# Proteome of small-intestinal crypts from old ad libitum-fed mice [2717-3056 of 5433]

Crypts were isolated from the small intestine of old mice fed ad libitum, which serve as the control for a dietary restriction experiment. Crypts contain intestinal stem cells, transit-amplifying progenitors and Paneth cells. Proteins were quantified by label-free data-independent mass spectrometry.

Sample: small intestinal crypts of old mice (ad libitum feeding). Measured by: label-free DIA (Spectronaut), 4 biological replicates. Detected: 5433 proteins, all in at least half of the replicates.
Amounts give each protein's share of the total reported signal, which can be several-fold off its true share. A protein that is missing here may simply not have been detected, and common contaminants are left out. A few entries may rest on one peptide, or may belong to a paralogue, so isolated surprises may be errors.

Tubb2b (Tubulin beta-2B chain) [Q9CWF2]: 39 ppm; Cops5 (COP9 signalosome complex subunit 5) [O35864]: 39 ppm; C2cd2l (Phospholipid transfer protein C2CD2L) [Q80X80]: 39 ppm; Pafah1b2 (Platelet-activating factor acetylhydrolase IB subunit alpha2) [Q61206]: 39 ppm; Bccip (BRCA2 and CDKN1A-interacting protein) [Q9CWI3]: 39 ppm; Tmem186 (Transmembrane protein 186) [Q9CR76]: 39 ppm; Synm (Synemin) [Q70IV5]: 39 ppm; Stau1 (Double-stranded RNA-binding protein Staufen homolog 1) [Q9Z108]: 39 ppm.
Vars2 (Valine--tRNA ligase, mitochondrial) [Q3U2A8]: 39 ppm; Mrps21 (Small ribosomal subunit protein bS21m) [P58059]: 39 ppm; Dnaaf10 (Dynein axonemal assembly factor 10) [Q8BGF3]: 39 ppm; Myo5a (Unconventional myosin-Va) [Q99104]: 39 ppm; Sin3a (Paired amphipathic helix protein Sin3a) [Q60520]: 39 ppm; Tprn (Taperin) [A2AI08]: 39 ppm; Efl1 (Elongation factor-like GTPase 1) [Q8C0D5]: 39 ppm; Bckdhb (2-oxoisovalerate dehydrogenase subunit beta, mitochondrial) [Q6P3A8]: 39 ppm.
Shoc2 (Leucine-rich repeat protein SHOC-2) [O88520]: 39 ppm; Bud31 (Protein BUD31 homolog) [Q6PGH1]: 39 ppm; Plcl2 (Inactive phospholipase C-like protein 2) [Q8K394]: 39 ppm; Fars2 (Phenylalanine--tRNA ligase, mitochondrial) [Q99M01]: 39 ppm; Arl2 (ADP-ribosylation factor-like protein 2) [Q9D0J4]: 39 ppm; Bcl2l13 (Bcl-2-like protein 13) [P59017]: 39 ppm; Gnpda1 (Glucosamine-6-phosphate deaminase 1) [O88958]: 39 ppm; Atp6v1h (V-type proton ATPase subunit H) [Q8BVE3]: 39 ppm.
Rabac1 (Prenylated Rab acceptor protein 1) [Q9Z0S9]: 39 ppm; Aldh1a7 (Aldehyde dehydrogenase, cytosolic 1) [O35945]: 39 ppm; Usp15 (Ubiquitin carboxyl-terminal hydrolase 15) [Q8R5H1]: 39 ppm; Map2k3 (Dual specificity mitogen-activated protein kinase kinase 3) [O09110]: 39 ppm; Mrpl32 (Large ribosomal subunit protein bL32m) [Q9DCI9]: 38 ppm; Sh3glb1 (Endophilin-B1) [Q9JK48]: 38 ppm; Ctps2 (CTP synthase 2) [P70303]: 38 ppm; Supt4h1a/Supt4h1b (Transcription elongation factor SPT4-A) [P63271]: 38 ppm.
Serpinc1 (Antithrombin-III) [P32261]: 38 ppm; Xrcc6 (X-ray repair cross-complementing protein 6) [P23475]: 38 ppm; Ube2e1 (Ubiquitin-conjugating enzyme E2 E1) [P52482]: 38 ppm, seen in 3 of 4; Rps6ka3 (Ribosomal protein S6 kinase alpha-3) [P18654]: 38 ppm; Cd81 (CD81 antigen) [P35762]: 38 ppm; Pfdn6 (Prefoldin subunit 6) [Q03958]: 38 ppm; Slc31a1 (High affinity copper uptake protein 1) [Q8K211]: 38 ppm; Ccdc167 (Coiled-coil domain-containing protein 167) [Q9D162]: 38 ppm.
Eml2 (Echinoderm microtubule-associated protein-like 2) [Q7TNG5]: 38 ppm; Steap3 (Metalloreductase STEAP3) [Q8CI59]: 38 ppm; Aldh3b1 (Aldehyde dehydrogenase family 3 member B1) [Q80VQ0]: 38 ppm; Gm2a (Ganglioside GM2 activator) [Q60648]: 38 ppm; Slc1a5 (Neutral amino acid transporter B(0)) [P51912]: 38 ppm; Ghrl (Appetite-regulating hormone) [Q9EQX0]: 38 ppm; Taok3 (Serine/threonine-protein kinase TAO3) [Q8BYC6]: 38 ppm; Tmem86b (Lysoplasmalogenase TMEM86B) [Q497J1]: 38 ppm, seen in 3 of 4.
Psmd7 (26S proteasome non-ATPase regulatory subunit 7) [P26516]: 38 ppm; Echdc2 (Enoyl-CoA hydratase domain-containing protein 2, mitochondrial) [Q3TLP5]: 38 ppm; Gtf2f1 (General transcription factor IIF subunit 1) [Q3THK3]: 38 ppm; Dctn4 (Dynactin subunit 4) [Q8CBY8]: 38 ppm; Svip (Small VCP/p97-interacting protein) [Q3UZP4]: 38 ppm; Prpf38a (Pre-mRNA-splicing factor 38A) [Q4FK66]: 38 ppm; Hsd17b2 (Estradiol 17-beta-dehydrogenase 2) [P51658]: 38 ppm; Mfn2 (Mitofusin-2) [Q80U63]: 38 ppm.
Rnmt (mRNA cap guanine-N(7) methyltransferase) [Q9D0L8]: 38 ppm; Ube2v1 (Ubiquitin-conjugating enzyme E2 variant 1) [Q9CZY3]: 38 ppm; Luc7l3 (Luc7-like protein 3) [Q5SUF2]: 38 ppm; Plaa (Phospholipase A-2-activating protein) [P27612]: 38 ppm; Ralb (Ras-related protein Ral-B) [Q9JIW9]: 38 ppm; Akr1e2 (1,5-anhydro-D-fructose reductase) [Q9DCT1]: 38 ppm; Golph3l (Golgi phosphoprotein 3-like) [Q8R088]: 38 ppm; Tmem120a (Transmembrane protein 120A) [Q8C1E7]: 38 ppm.
Pum1 (Pumilio homolog 1) [Q80U78]: 38 ppm; Trnt1 (CCA tRNA nucleotidyltransferase 1, mitochondrial) [Q8K1J6]: 38 ppm; Ccdc88c (Protein Daple) [Q6VGS5]: 38 ppm; Cers6 (Ceramide synthase 6) [Q8C172]: 38 ppm; Tspan31 (Tetraspanin-31) [Q9CQ88]: 38 ppm; Scamp3 (Secretory carrier-associated membrane protein 3) [O35609]: 38 ppm; Mcur1 (Mitochondrial calcium uniporter regulator 1) [Q9CXD6]: 38 ppm; Tmem126a (Transmembrane protein 126A) [Q9D8Y1]: 38 ppm.
Klf5 (Krueppel-like factor 5) [Q9Z0Z7]: 38 ppm; Hmbs (Porphobilinogen deaminase) [P22907]: 38 ppm; Pcmt1 (Protein-L-isoaspartate(D-aspartate) O-methyltransferase) [P23506]: 38 ppm; Sec22a (Vesicle-trafficking protein SEC22a) [Q8BH47]: 38 ppm; Mtif3 (Translation initiation factor IF-3, mitochondrial) [Q9CZD5]: 37 ppm; Casz1 (Zinc finger protein castor homolog 1) [Q9CWL2]: 37 ppm; Slc9a3 (Sodium/hydrogen exchanger 3) [G3X939]: 37 ppm; Naa20 (N-alpha-acetyltransferase 20) [P61600]: 37 ppm.
Nckap1 (Nck-associated protein 1) [P28660]: 37 ppm; Cwc15 (Spliceosome-associated protein CWC15 homolog) [Q9JHS9]: 37 ppm; Cfdp1 (Craniofacial development protein 1) [O88271]: 37 ppm; Pes1 (Pescadillo homolog) [Q9EQ61]: 37 ppm; Pts (6-pyruvoyl tetrahydrobiopterin synthase) [Q9R1Z7]: 37 ppm; Ubr4 (E3 ubiquitin-protein ligase UBR4) [A2AN08]: 37 ppm; Ndufaf5 (Arginine-hydroxylase NDUFAF5, mitochondrial) [A2APY7]: 37 ppm; Rab9a (Ras-related protein Rab-9A) [Q9R0M6]: 37 ppm.
H2bc14/H2bc9/H2bc18/… (Histone H2B type 1-M) [P10854]: 37 ppm; Trrap (Transformation/transcription domain-associated protein) [Q80YV3]: 37 ppm; Gak (Cyclin-G-associated kinase) [Q99KY4]: 37 ppm; Soat1 (Sterol O-acyltransferase 1) [Q61263]: 37 ppm; Xrcc5 (X-ray repair cross-complementing protein 5) [P27641]: 37 ppm; Ppp1r14b (Protein phosphatase 1 regulatory subunit 14B) [Q62084]: 37 ppm; Abcc2 (ATP-binding cassette sub-family C member 2) [Q8VI47]: 37 ppm; Acss2 (Acetyl-coenzyme A synthetase, cytoplasmic) [Q9QXG4]: 37 ppm.
Ppp4c (Serine/threonine-protein phosphatase 4 catalytic subunit) [P97470]: 37 ppm; Rpp30 (Ribonuclease P protein subunit p30) [O88796]: 37 ppm; Defa23 (Alpha-defensin 23) [Q5G866]: 37 ppm; Babam1 (BRISC and BRCA1-A complex member 1) [Q3UI43]: 37 ppm; Rbbp5 (Retinoblastoma-binding protein 5) [Q8BX09]: 37 ppm; Qtrt2 (Queuine tRNA-ribosyltransferase accessory subunit 2) [B8ZXI1]: 37 ppm; Nop16 (Nucleolar protein 16) [Q9CPT5]: 37 ppm; Mdc1 (Mediator of DNA damage checkpoint protein 1) [Q5PSV9]: 37 ppm.
Gpaa1 (GPI-anchor transamidase component GPAA1) [Q9WTK3]: 37 ppm; Fen1 (Flap endonuclease 1) [P39749]: 37 ppm; Ada (Adenosine deaminase) [P03958]: 37 ppm; Golt1a (Vesicle transport protein GOT1A) [Q9DCQ3]: 37 ppm; Trim2 (Tripartite motif-containing protein 2) [Q9ESN6]: 37 ppm; Uqcc1 (Ubiquinol-cytochrome c reductase complex assembly factor 1) [Q9CWU6]: 36 ppm; Ebna1bp2 (Probable rRNA-processing protein EBP2) [Q9D903]: 36 ppm; Nt5c3a (Cytosolic 5'-nucleotidase 3A) [Q9D020]: 36 ppm.
Gpam (Glycerol-3-phosphate acyltransferase 1, mitochondrial) [Q61586]: 36 ppm; Lyplal1 (Lysophospholipase-like protein 1) [Q3UFF7]: 36 ppm; Hpca (Neuron-specific calcium-binding protein hippocalcin) [P84075]: 36 ppm; Yipf5 (Protein YIPF5) [Q9EQQ2]: 36 ppm; Ftl1 (Ferritin light chain 1) [P29391]: 36 ppm; Ints3 (Integrator complex subunit 3) [Q7TPD0]: 36 ppm; Timmdc1 (Complex I assembly factor TIMMDC1, mitochondrial) [Q8BUY5]: 36 ppm; Ephb2 (Ephrin type-B receptor 2) [P54763]: 36 ppm.
Ppih (Peptidyl-prolyl cis-trans isomerase H) [Q9D868]: 36 ppm; Kalrn (Kalirin) [A2CG49]: 36 ppm; Irf6 (Interferon regulatory factor 6) [P97431]: 36 ppm; Zfand6 (AN1-type zinc finger protein 6) [Q9DCH6]: 36 ppm; Mrrf (Ribosome-recycling factor, mitochondrial) [Q9D6S7]: 36 ppm; Slc44a4 (Choline transporter-like protein 4) [Q91VA1]: 36 ppm; Lsm12 (Protein LSM12) [Q9D0R8]: 36 ppm; Polr2b (DNA-directed RNA polymerase II subunit RPB2) [Q8CFI7]: 36 ppm.
Fkbp5 (Peptidyl-prolyl cis-trans isomerase FKBP5) [Q64378]: 36 ppm; Txnrd2 (Thioredoxin reductase 2, mitochondrial) [Q9JLT4]: 36 ppm; Ensa (Alpha-endosulfine) [P60840]: 36 ppm; Ggh (Gamma-glutamyl hydrolase) [Q9Z0L8]: 36 ppm; Akap8 (A-kinase anchor protein 8) [Q9DBR0]: 36 ppm; Wdr46 (WD repeat-containing protein 46) [Q9Z0H1]: 36 ppm; Tsr1 (Pre-rRNA-processing protein TSR1 homolog) [Q5SWD9]: 36 ppm; Lipe (Hormone-sensitive lipase) [P54310]: 36 ppm.
Trim25 (E3 ubiquitin/ISG15 ligase TRIM25) [Q61510]: 36 ppm; Mrpl54 (Large ribosomal subunit protein mL54) [Q9CPW3]: 36 ppm; Qtrt1 (Queuine tRNA-ribosyltransferase catalytic subunit 1) [Q9JMA2]: 36 ppm; Atg3 (Ubiquitin-like-conjugating enzyme ATG3) [Q9CPX6]: 36 ppm; Hspa14 (Heat shock 70 kDa protein 14) [Q99M31]: 36 ppm; Gtpbp8 (GTP-binding protein 8) [Q9CY28]: 36 ppm; Dpf2 (Zinc finger protein ubi-d4) [Q61103]: 36 ppm; Mycbp (c-Myc-binding protein) [Q9EQS3]: 36 ppm.
Cnpy4 (Protein canopy homolog 4) [Q8BQ47]: 36 ppm; Ap3m1 (AP-3 complex subunit mu-1) [Q9JKC8]: 36 ppm; Hddc2 (5'-deoxynucleotidase HDDC2) [Q3SXD3]: 36 ppm; Exog (Nuclease EXOG, mitochondrial) [Q8C163]: 36 ppm; Polr2a (DNA-directed RNA polymerase II subunit RPB1) [P08775]: 36 ppm; Tspan13 (Tetraspanin-13) [Q9D8C2]: 36 ppm; Fkbp11 (Peptidyl-prolyl cis-trans isomerase FKBP11) [Q9D1M7]: 35 ppm; Med29 (Mediator of RNA polymerase II transcription subunit 29) [Q9DB91]: 35 ppm.
Cyrib (CYFIP-related Rac1 interactor B) [Q921M7]: 35 ppm; Fabp5 (Fatty acid-binding protein 5) [Q05816]: 35 ppm; Gnaq (Guanine nucleotide-binding protein G(q) subunit alpha) [P21279]: 35 ppm; Mrps12 (Small ribosomal subunit protein uS12m) [O35680]: 35 ppm; Selenos (Selenoprotein S) [Q9BCZ4]: 35 ppm; Ptp4a1 (Protein tyrosine phosphatase type IVA 1) [Q63739]: 35 ppm; Scrn2 (Secernin-2) [Q8VCA8]: 35 ppm; Grwd1 (Glutamate-rich WD repeat-containing protein 1) [Q810D6]: 35 ppm.
Ube4a (Ubiquitin conjugation factor E4 A) [E9Q735]: 35 ppm; Psat1 (Phosphoserine aminotransferase) [Q99K85]: 35 ppm; Pbdc1 (Protein PBDC1) [Q9D0B6]: 35 ppm; Mcmbp (Mini-chromosome maintenance complex-binding protein) [Q8R3C0]: 35 ppm; Rock1 (Rho-associated protein kinase 1) [P70335]: 35 ppm; Nufip2 (FMR1-interacting protein NUFIP2) [Q5F2E7]: 35 ppm; Dync1i2 (Cytoplasmic dynein 1 intermediate chain 2) [O88487]: 35 ppm; Septin2 (Septin-2) [P42208]: 35 ppm.
Minpp1 (Multiple inositol polyphosphate phosphatase 1) [Q9Z2L6]: 35 ppm; Specc1 (Cytospin-B) [Q5SXY1]: 35 ppm; Baz1b (Tyrosine-protein kinase BAZ1B) [Q9Z277]: 35 ppm; Slc4a4 (Electrogenic sodium bicarbonate cotransporter 1) [O88343]: 35 ppm; Ralgapb (Ral GTPase-activating protein subunit beta) [Q8BQZ4]: 35 ppm; Gsn (Gelsolin) [P13020]: 35 ppm; H2bc21 (Histone H2B type 2-E) [Q64524]: 35 ppm; Coasy (Bifunctional coenzyme A synthase) [Q9DBL7]: 35 ppm.
Xpo5 (Exportin-5) [Q924C1]: 35 ppm; Denr (Density-regulated protein) [Q9CQJ6]: 35 ppm; Naa40 (N-alpha-acetyltransferase 40) [Q8VE10]: 35 ppm; Gmpr2 (GMP reductase 2) [Q99L27]: 35 ppm; Abraxas2 (BRISC complex subunit Abraxas 2) [Q3TCJ1]: 35 ppm; Eps15l1 (Epidermal growth factor receptor substrate 15-like 1) [Q60902]: 35 ppm; Tomm34 (Mitochondrial import receptor subunit TOM34) [Q9CYG7]: 35 ppm; Ubxn7 (UBX domain-containing protein 7) [Q6P5G6]: 35 ppm.
Pofut1 (GDP-fucose protein O-fucosyltransferase 1) [Q91ZW2]: 35 ppm; Tsc22d1 (TSC22 domain family protein 1) [P62500]: 34 ppm; Paox (Peroxisomal N(1)-acetyl-spermine/spermidine oxidase) [Q8C0L6]: 34 ppm; Golga7 (Golgin subfamily A member 7) [Q91W53]: 34 ppm; Hscb (Iron-sulfur cluster co-chaperone protein HscB) [Q8K3A0]: 34 ppm; Ipo9 (Importin-9) [Q91YE6]: 34 ppm; Eefsec (Selenocysteine-specific elongation factor) [Q9JHW4]: 34 ppm; Rrp1b (Ribosomal RNA processing protein 1 homolog B) [Q91YK2]: 34 ppm.
Rnase4 (Ribonuclease 4) [Q9JJH1]: 34 ppm; Mta3 (Metastasis-associated protein MTA3) [Q924K8]: 34 ppm; Stk39 (STE20/SPS1-related proline-alanine-rich protein kinase) [Q9Z1W9]: 34 ppm; Ndufaf4 (NADH dehydrogenase [ubiquinone] 1 alpha subcomplex assembly factor 4) [Q9D1H6]: 34 ppm; Patj (InaD-like protein) [Q63ZW7]: 34 ppm; Prrc2a (Protein PRRC2A) [Q7TSC1]: 34 ppm; Spryd7 (SPRY domain-containing protein 7) [Q3TFQ1]: 34 ppm; Oxnad1 (Oxidoreductase NAD-binding domain-containing protein 1) [Q8VE38]: 34 ppm.
Lcorl (Ligand-dependent nuclear receptor corepressor-like protein) [Q3U285]: 34 ppm; Dtx3l (E3 ubiquitin-protein ligase DTX3L) [Q3UIR3]: 34 ppm; Ankfy1 (Rabankyrin-5) [Q810B6]: 34 ppm; Prkra (Interferon-inducible double-stranded RNA-dependent protein kinase activator A) [Q9WTX2]: 34 ppm; Snrnp27 (U4/U6.U5 small nuclear ribonucleoprotein 27 kDa protein) [Q8K194]: 34 ppm; Csk (Tyrosine-protein kinase CSK) [P41241]: 34 ppm; Ash2l (Set1/Ash2 histone methyltransferase complex subunit ASH2) [Q91X20]: 34 ppm; Deptor (DEP domain-containing mTOR-interacting protein) [Q570Y9]: 34 ppm.
Ptpmt1 (Phosphatidylglycerophosphatase and protein-tyrosine phosphatase 1) [Q66GT5]: 34 ppm; Ppil1 (Peptidyl-prolyl cis-trans isomerase-like 1) [Q9D0W5]: 34 ppm; G6pc3 (Glucose-6-phosphatase 3) [Q6NSQ9]: 34 ppm; Mtor (Serine/threonine-protein kinase mTOR) [Q9JLN9]: 34 ppm; Ubl3 (Ubiquitin-like protein 3) [Q9Z2M6]: 34 ppm, seen in 3 of 4; Mgat2 (Alpha-1,6-mannosyl-glycoprotein 2-beta-N-acetylglucosaminyltransferase) [Q921V5]: 34 ppm; Ccdc134 (Coiled-coil domain-containing protein 134) [Q8C7V8]: 34 ppm; Slc35b2 (Adenosine 3'-phospho 5'-phosphosulfate transporter 1) [Q91ZN5]: 34 ppm.
Man2b2 (Epididymis-specific alpha-mannosidase) [O54782]: 34 ppm; Dtymk (Thymidylate kinase) [P97930]: 34 ppm; Rdh14 (Retinol dehydrogenase 14) [Q9ERI6]: 34 ppm; Utp20 (Small subunit processome component 20 homolog) [Q5XG71]: 34 ppm; Kif2a (Kinesin-like protein KIF2A) [P28740]: 34 ppm; Gigyf2 (GRB10-interacting GYF protein 2) [Q6Y7W8]: 34 ppm; Zc3h11a (Zinc finger CCCH domain-containing protein 11A) [Q6NZF1]: 34 ppm; Usp47 (Ubiquitin carboxyl-terminal hydrolase 47) [Q8BY87]: 34 ppm.
Urm1 (Ubiquitin-related modifier 1) [Q9D2P4]: 34 ppm, seen in 3 of 4; Ncoa5 (Nuclear receptor coactivator 5) [Q91W39]: 34 ppm; Eif2b2 (Translation initiation factor eIF2B subunit beta) [Q99LD9]: 34 ppm; Zmat2 (Zinc finger matrin-type protein 2) [Q9CPW7]: 34 ppm; Rad50 (DNA repair protein RAD50) [P70388]: 34 ppm; Pold2 (DNA polymerase delta subunit 2) [O35654]: 34 ppm; Apoh (Beta-2-glycoprotein 1) [Q01339]: 34 ppm; Tmem259 (Membralin) [Q8CIV2]: 34 ppm.
Hook1 (Protein Hook homolog 1) [Q8BIL5]: 33 ppm; Sct (Secretin) [Q08535]: 33 ppm; Ccdc12 (Coiled-coil domain-containing protein 12) [Q8R344]: 33 ppm; Raf1 (RAF proto-oncogene serine/threonine-protein kinase) [Q99N57]: 33 ppm; Tmem97 (Sigma intracellular receptor 2) [Q8VD00]: 33 ppm; Slc44a3 (Choline transporter-like protein 3) [Q921V7]: 33 ppm; Psmb5 (Proteasome subunit beta type-5) [O55234]: 33 ppm; Trappc3 (Trafficking protein particle complex subunit 3) [O55013]: 33 ppm.
Qsox1 (Sulfhydryl oxidase 1) [Q8BND5]: 33 ppm; Smad1 (Mothers against decapentaplegic homolog 1) [P70340]: 33 ppm; Gpkow (G-patch domain and KOW motifs-containing protein) [Q56A08]: 33 ppm; Mrpl57 (Large ribosomal subunit protein mL63) [Q9CQF8]: 33 ppm; Slc25a4 (ADP/ATP translocase 1) [P48962]: 33 ppm; Aarsd1 (Alanyl-tRNA editing protein Aarsd1) [Q3THG9]: 33 ppm; Pigs (GPI-anchor transamidase component PIGS) [Q6PD26]: 33 ppm; Imp4 (U3 small nucleolar ribonucleoprotein protein IMP4) [Q8VHZ7]: 33 ppm.
Epb41l4b (Band 4.1-like protein 4B) [Q9JMC8]: 33 ppm; G6pc1 (Glucose-6-phosphatase catalytic subunit 1) [P35576]: 33 ppm; P01660 (Ig kappa chain V-III region PC 3741/TEPC 111): 33 ppm; Gzmb (Granzyme B(G,H)) [P04187]: 33 ppm; Chchd5 (Coiled-coil-helix-coiled-coil-helix domain-containing protein 5) [Q9CQP3]: 33 ppm; Cgref1 (Cell growth regulator with EF hand domain protein 1) [Q8R1U2]: 33 ppm; Utp15 (U3 small nucleolar RNA-associated protein 15 homolog) [Q8C7V3]: 33 ppm; Ppp4r3a (Serine/threonine-protein phosphatase 4 regulatory subunit 3A) [Q6P2K6]: 33 ppm.
Snx2 (Sorting nexin-2) [Q9CWK8]: 33 ppm; Ncapg2 (Condensin-2 complex subunit G2) [Q6DFV1]: 33 ppm; Clcc1 (Chloride channel CLIC-like protein 1) [Q99LI2]: 33 ppm; Espn (Espin) [Q9ET47]: 33 ppm; Nol10 (Nucleolar protein 10) [Q5RJG1]: 33 ppm; Prkdc (DNA-dependent protein kinase catalytic subunit) [P97313]: 33 ppm, seen in 3 of 4; Nup58 (Nucleoporin p58/p45) [Q8R332]: 33 ppm; Btnl2 (Butyrophilin-like protein 2) [O70355]: 33 ppm.
Tmem160 (Transmembrane protein 160) [Q9D938]: 33 ppm; Atp1b3 (Sodium/potassium-transporting ATPase subunit beta-3) [P97370]: 33 ppm; Fads2 (Acyl-CoA 6-desaturase) [Q9Z0R9]: 33 ppm; Styk1 (Tyrosine-protein kinase STYK1) [Q6J9G1]: 33 ppm; Lactb2 (Endoribonuclease LACTB2) [Q99KR3]: 33 ppm; Dus3l (tRNA-dihydrouridine(47) synthase [NAD(P)(+)]-like) [Q91XI1]: 32 ppm; Rfc3 (Replication factor C subunit 3) [Q8R323]: 32 ppm; Tbc1d15 (TBC1 domain family member 15) [Q9CXF4]: 32 ppm.
Hectd3 (E3 ubiquitin-protein ligase HECTD3) [Q3U487]: 32 ppm; Gabpa (GA-binding protein alpha chain) [Q00422]: 32 ppm; Arfgef2 (Brefeldin A-inhibited guanine nucleotide-exchange protein 2) [A2A5R2]: 32 ppm; Ddrgk1 (DDRGK domain-containing protein 1) [Q80WW9]: 32 ppm; Nqo2 (Ribosyldihydronicotinamide dehydrogenase [quinone]) [Q9JI75]: 32 ppm; Tmem115 (Transmembrane protein 115) [Q9WUH1]: 32 ppm; Setd3 (Actin-histidine N-methyltransferase) [Q91WC0]: 32 ppm; Bag6 (Large proline-rich protein BAG6) [Q9Z1R2]: 32 ppm.
Etv6 (Transcription factor ETV6) [P97360]: 32 ppm; Eps15 (Epidermal growth factor receptor substrate 15) [P42567]: 32 ppm; Stx17 (Syntaxin-17) [Q9D0I4]: 32 ppm; Mff (Mitochondrial fission factor) [Q6PCP5]: 32 ppm; Dab1 (Disabled homolog 1) [P97318]: 32 ppm; Atp9a (Probable phospholipid-transporting ATPase IIA) [O70228]: 32 ppm; Sart3 (Spliceosome associated factor 3, U4/U6 recycling protein) [Q9JLI8]: 32 ppm; Xpo7 (Exportin-7) [Q9EPK7]: 32 ppm.
Rhoc (Rho-related GTP-binding protein RhoC) [Q62159]: 32 ppm; Ublcp1 (Ubiquitin-like domain-containing CTD phosphatase 1) [Q8BGR9]: 32 ppm; C1galt1c1 (C1GALT1-specific chaperone 1) [Q9JMG2]: 32 ppm; Hpdl (4-hydroxyphenylpyruvate dioxygenase-like protein) [Q8K248]: 32 ppm; Rbm7 (RNA-binding protein 7) [Q9CQT2]: 32 ppm; Niban2 (Protein Niban 2) [Q8R1F1]: 32 ppm; Cdcp1 (CUB domain-containing protein 1) [Q5U462]: 32 ppm; Guca2a (Guanylin) [P33680]: 32 ppm.
Papss1 (Bifunctional 3'-phosphoadenosine 5'-phosphosulfate synthase 1) [Q60967]: 32 ppm; Tm9sf1 (Transmembrane 9 superfamily member 1) [Q9DBU0]: 32 ppm; Ocln (Occludin) [Q61146]: 32 ppm; Trappc4 (Trafficking protein particle complex subunit 4) [Q9ES56]: 32 ppm; Dctn5 (Dynactin subunit 5) [Q9QZB9]: 32 ppm; Rfc5 (Replication factor C subunit 5) [Q9D0F6]: 32 ppm; Rab33b/Rab33a (Ras-related protein Rab-33B) [O35963]: 32 ppm; Thoc3 (THO complex subunit 3) [Q8VE80]: 32 ppm.
Sec62 (Translocation protein SEC62) [Q8BU14]: 32 ppm; Vma22 (Vacuolar ATPase assembly protein VMA22) [Q8VE99]: 32 ppm; Lage3 (EKC/KEOPS complex subunit Lage3) [Q9CR70]: 32 ppm; Mocs1 (Molybdenum cofactor biosynthesis protein 1) [Q5RKZ7]: 32 ppm; Rad21 (Double-strand-break repair protein rad21 homolog) [Q61550]: 32 ppm; Neu1 (Sialidase-1) [O35657]: 32 ppm; Arid1a (AT-rich interactive domain-containing protein 1A) [A2BH40]: 32 ppm; Uhrf1 (E3 ubiquitin-protein ligase UHRF1) [Q8VDF2]: 32 ppm.
Mipep (Mitochondrial intermediate peptidase) [A6H611]: 32 ppm; Nubp1 (Cytosolic Fe-S cluster assembly factor NUBP1) [Q9R060]: 32 ppm; Rnaseh2a (Ribonuclease H2 subunit A) [Q9CWY8]: 32 ppm; Acp5 (Tartrate-resistant acid phosphatase type 5) [Q05117]: 32 ppm; Ubac2 (Ubiquitin-associated domain-containing protein 2) [Q8R1K1]: 32 ppm; Gtf2f2 (General transcription factor IIF subunit 2) [Q8R0A0]: 32 ppm; Gsdmc2 (Gasdermin-C2) [Q2KHK6]: 32 ppm; Ndrg3 (Protein NDRG3) [Q9QYF9]: 32 ppm.
Vmp1 (Vacuole membrane protein 1) [Q99KU0]: 31 ppm; Gon7 (EKC/KEOPS complex subunit GON7) [P0C8B4]: 31 ppm; Pctp (Phosphatidylcholine transfer protein) [P53808]: 31 ppm; Nudcd1 (NudC domain-containing protein 1) [Q6PIP5]: 31 ppm; Zc3h15 (Zinc finger CCCH domain-containing protein 15) [Q3TIV5]: 31 ppm; Arhgap17 (Rho GTPase-activating protein 17) [Q3UIA2]: 31 ppm; Wtap (Pre-mRNA-splicing regulator WTAP) [Q9ER69]: 31 ppm; Pex11b (Peroxisomal membrane protein 11B) [Q9Z210]: 31 ppm.
Pdcl3 (Phosducin-like protein 3) [Q8BVF2]: 31 ppm; Mtres1 (Mitochondrial transcription rescue factor 1) [Q9CQF4]: 31 ppm; Xab2 (Pre-mRNA-splicing factor SYF1) [Q9DCD2]: 31 ppm; Fahd2a (Oxaloacetate tautomerase Fahd2a, mitochondrial) [Q3TC72]: 31 ppm; Ago2 (Protein argonaute-2) [Q8CJG0]: 31 ppm; Rdh12 (Retinol dehydrogenase 12) [Q8BYK4]: 31 ppm; Tmem30b (Cell cycle control protein 50B) [Q8BHG3]: 31 ppm; P2rx4 (P2X purinoceptor 4) [Q9JJX6]: 31 ppm.
Mtnd1 (NADH-ubiquinone oxidoreductase chain 1) [P03888]: 31 ppm; Rhbdd1 (Rhomboid-related protein 4) [Q8BHC7]: 31 ppm; Sgpp1 (Sphingosine-1-phosphate phosphatase 1) [Q9JI99]: 31 ppm; Ubap2 (Ubiquitin-associated protein 2) [Q91VX2]: 31 ppm.